Arabidopsis thaliana Ribose-phosphate pyrophosphokinase 5, chloroplastic (PRS5) [O64888]

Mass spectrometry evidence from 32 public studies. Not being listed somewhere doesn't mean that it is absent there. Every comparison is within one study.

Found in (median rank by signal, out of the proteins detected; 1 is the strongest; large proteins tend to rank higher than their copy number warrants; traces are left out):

• mature pollen | #280 of 3700 (1 study)
• cell suspension culture | #990 of 4800 (1 study)
• leaf trichomes | #600 of 940 (1 study)
• cultured cells | #1400 of 3500 (3 studies, 780 to 2200)
• seedling | #2100 of 5600 (8 studies, middle half 1900 to 2600)
• root | #2100 of 4800 (5 studies, 1700 to 3100)
• shoot | #2400 of 5200 (4 studies, 1600 to 2800)
• seed | #3000 of 7800 (1 study)
• whole plant | #2700 of 4600 (4 studies, 2000 to 6100)
• rosette | #3000 of 4600 (2 studies, 2300 to 3800)

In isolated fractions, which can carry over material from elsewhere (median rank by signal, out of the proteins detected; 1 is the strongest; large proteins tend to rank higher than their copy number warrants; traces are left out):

• seed, polysomes | #950 of 6400 (1 study)
• inflorescence, nuclei-enriched extract | #810 of 3200 (1 study)
• cultured cells, clathrin-coated vesicles | #870 of 3400 (1 study)
• cell suspension culture, soluble fraction | #1600 of 6000 (1 study)
• seed, monosomes | #1600 of 5900 (1 study)

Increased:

• clpc1 mutant vs wild type [seedlings of Arabidopsis thaliana Col-0]: 2.1× (n=3)

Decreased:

• carbon starvation vs control with carbon, in atg5 knockout [Arabidopsis thaliana plants]: 5.2× (n=4)

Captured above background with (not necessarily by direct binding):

• GFP-FREE1 pull-down vs GFP alone [anti-GFP pull-downs from Arabidopsis thaliana seedlings]: quantified only in GFP-FREE1 (n=3)
• ACINUS-VENUS-TurboID pull-down vs YFP-TurboID control pull-down [anti-GFP pull-downs from nucleus-enriched extracts of 10-day-old Arabidopsis thaliana seedlings]: quantified only in ACINUS bait (n=3)